== Bacillus subtilis tsaE (tRNA threonylcarbamoyladenosine biosynthesis protein TsaE) [O05515] ==

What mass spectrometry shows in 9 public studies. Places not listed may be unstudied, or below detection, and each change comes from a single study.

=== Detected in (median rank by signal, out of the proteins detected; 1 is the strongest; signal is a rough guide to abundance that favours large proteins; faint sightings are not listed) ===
spores and germinating cells — #560 of 1500 (1 study)
spores — #860 of 1500 (2 studies, 760 to 950)
cultured cells — #950 of 1700 (5 studies, 650 to 980)
pellicle biofilm — #1200 of 2500 (1 study)